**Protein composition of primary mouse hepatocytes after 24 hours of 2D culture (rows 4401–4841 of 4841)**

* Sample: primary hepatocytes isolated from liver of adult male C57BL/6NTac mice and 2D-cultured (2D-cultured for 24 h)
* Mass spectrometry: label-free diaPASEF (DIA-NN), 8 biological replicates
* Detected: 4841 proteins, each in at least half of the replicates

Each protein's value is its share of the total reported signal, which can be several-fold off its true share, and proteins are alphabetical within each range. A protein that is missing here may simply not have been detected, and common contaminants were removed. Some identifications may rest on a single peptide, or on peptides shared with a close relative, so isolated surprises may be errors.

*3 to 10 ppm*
* Abcd1
* Abcg5
* Abhd4
* Abitram
* Ablim3
* Acp5
* Actr1b
* Adck1
* Agfg2
* Agmo
* Ago4/Ago3/Ago2/…
* Ahsa2
* Aida
* Akr1c18
* Alg3
* Alkbh5
* Alpl
* Alyref2
* Angptl8
* Ankrd28
* Ankrd40
* Anks4b
* Arfrp1
* Arhgap12
* Arhgap21
* Arhgef10l
* Arhgef18
* Arl13b
* Armt1
* Asap1
* Ascc3
* Aspa
* Atf6
* Atg2a
* Atn1
* Atxn1
* Bcap29
* Bcas3
* Bcl7b
* Bco2
* Becn1
* Brat1
* Bud13
* Bud31
* C1ra
* C5
* C8b
* C9
* Camk2d
* Camsap3
* Casp8ap2
* Ccdc117
* Ccdc85c
* Cd274
* Cd59a
* Cdc73
* Cdk12
* Cdk13
* Cdk6
* Cds2
* Chac2
* Champ1
* Chrac1
* Ckm
* Clasrp
* Clptm1l
* Cnp
* Coil
* Colec11
* Cops6
* Copz2
* Cpe
* Cpeb4
* Crb3
* Crem
* Cul4a
* Cwc25
* Dbn1
* Dcaf11
* Dcun1d1
* Ddhd2
* Ddx18
* Ddx31
* Ddx56
* Dhrs3
* Dhrsx
* Dhx29
* Dip2b
* Dtd1
* Dtd2
* Dus3l
* Dynll1/Dynll2
* Edc3
* Eepd1
* Ehbp1
* Ehmt2
* Ell
* Elmo3
* Elp1
* Entpd8
* Epha2
* Epm2aip1
* Ergic2
* Ern2
* Eurl
* Exosc5
* F13b
* Fam13a
* Fam98a
* Fan1
* Fars2
* Fmo4
* Fmr1
* Fn3krp
* Galnt2
* Gemin2
* Gemin6
* Ggt5
* Gimd1
* Git2
* Gkap1
* Gmeb1
* Gmeb2
* Gmpr2
* Gnb3
* Gngt2
* Gnptg
* Golm1
* Golph3l
* Gorab
* Grb7
* Guf1
* Haus1
* Hdac2
* Hemk2
* Hpn
* Iffo2
* Ifit2
* Igf1
* Il16
* Imp3
* IntS13
* Ints3
* Ints4
* Ipo11
* Irs1
* Itga6
* Jagn1
* Jmjd6
* Khdrbs3
* Klf3
* Krt19
* Lamtor3
* Lgals3
* Lin37
* Lipc
* Lrba
* Lyrm9
* Lysmd3
* Lzts3
* Mafk
* Maged1
* Magoh/Magohb
* Magt1
* Manbal
* Map3k6
* Mapk14
* Mapre2
* Masp2
* Mcts2/Mcts1
* Med19
* Mettl15
* Mgat2
* Mib1
* Micu2
* Mif4gd
* Mios
* Mlst8
* Mon2
* Mphosph8
* Mpi
* Mpp7
* Mrpl10
* Mrpl33
* Mrpl51
* Mrtfa
* Mtnd4
* Mto1
* Myl9
* Naa25
* Nadsyn1
* Nae1
* Ncdn
* Ncoa2
* Negr1
* Nek7
* Nemf
* Nfkb2
* Nhsl1
* Ninj1
* Nipbl
* Nisch
* Nlrp1b
* Nme3
* Nsrp1
* Ntpcr
* Nudcd3
* Nudt21
* Nup160
* Ogfod3
* Osmr
* Ostm1
* Paip2
* Pak4
* Pdcd11
* Pgam5
* Phc3
* Phf8
* Pih1d1
* Pip5k1a
* Pitpna
* Plin5
* Plrg1
* Pmvk
* Poglut1
* Pole4
* Polr1h
* Ppil2
* Ppil4
* Ppm1f
* Ppme1
* Ppp1cb/Ppp1cc
* Ppp1r14b
* Ppp4r3a
* Ppp6r2
* Prelp
* Prkaa1
* Proz
* Prrg4
* Psd3
* Psme4
* Psmg1
* Ptpn2
* Ptpn21
* Pum2
* Pum3
* Pwp2
* Pyroxd2
* Q8K039 (Uncharacterized protein KIAA1143 homolog)
* Q9D8L0 (Uncharacterized protein C11orf52 homolog)
* Qrich1
* Qrsl1
* Qtrt1
* Rab21
* Rab35
* Rab3gap2
* Rab4b
* Rabgap1
* Rabggtb
* Rae1
* Rassf7
* Rassf8
* Rbck1
* Rbis
* Rbm12b1
* Rbm12b2
* Rbm19
* Rbm34
* Rfxap
* Rheb
* Rhog
* Ric8a
* Rif1
* Rnf135
* Romo1
* Rpe65
* Rpl37a
* Rpl7l1
* Rps23
* Rragd/Rragc
* Rybp
* Saysd1
* Scamp2
* Scnm1
* Scoc
* Scyl1
* Sdad1
* Sdcbp
* Sepsecs
* Setd3
* Setd7
* Shb
* Shoc2
* Sidt2
* Sipa1l1
* Slc16a2
* Slc20a2
* Slc25a32
* Slc35b1
* Slc36a1
* Slco2a1
* Smarcad1
* Smim11
* Smim15
* Smpd4
* Smyd5
* Snrpf
* Snta1
* Spint2
* Srr
* Ss18
* Stag1
* Stap2
* Stard13
* Stk4
* Stmn2
* Strip1
* Tab2
* Taf11
* Taok1
* Tap1
* Tap2
* Tbc1d10a
* Tbc1d22a
* Tbl1xr1
* Tdo2
* Terf2ip
* Tifa
* Tigar
* Tjap1
* Tlcd4
* Tnfrsf1a
* Tnip2
* Tor1a
* Tor1b
* Tor2a
* Tprkb
* Tprn
* Trappc12
* Trip12
* Trmt1
* Trp53inp1
* Trub1
* Tspan31
* Ttc9c
* Tubgcp2
* Tut1
* Uap1
* Ube2e2
* Ublcp1
* Ulk1
* Unkl
* Urm1
* Usp39
* Utp15
* Uxs1
* Vamp2
* Vkorc1l1
* Vps18
* Vps45
* Vps8
* Washc4
* Wdfy1
* Wdr18
* Wdr5
* Wdr75
* Xpc
* Xpo7
* Yipf5
* Zbtb7a
* Zeb1
* Zfx
* Znf787
* Znf800

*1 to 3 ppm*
* Aagab
* Acot11
* Adgrf5
* Ap3m1
* Atg4a
* Atp6v0a2
* Bbc3
* Bgn
* Cab39l
* Cep85
* Clasp2
* Cnot7
* Ctss
* Dph5
* Eef1a2
* Evi5
* Exosc9
* Gbp3
* Gnl3l
* Gnptab
* Gprc5a
* Gxylt1
* H2-Ab1
* Haus7
* Hdac6
* Hikeshi
* Ing5
* Kdelr1/Kdelr2
* Lrrc40
* Mplkip
* Myo15a
* Myo1g
* Ndor1
* Nup37
* Osbpl9
* P3h4
* Pemt
* Phkb
* Pla2g12a
* Pofut1
* Ppp2r5e
* Prkag1
* Prmt9
* Q8R3Y5 (Uncharacterized protein C19orf47 homolog)
* Rac2
* Rfc1
* Rnf115
* Rpap1
* Rras2
* Rusf1
* Samd9l
* Secisbp2l
* Slc23a1
* Smagp
* Snrnp40
* Sp1
* Stk16
* Tfb1m
* Tmem167a
* Tmem176b
* Uqcc5
* Urb1
* Ybx2

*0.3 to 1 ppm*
* Cnot9
* Cog3
* Ddx20
* Ric1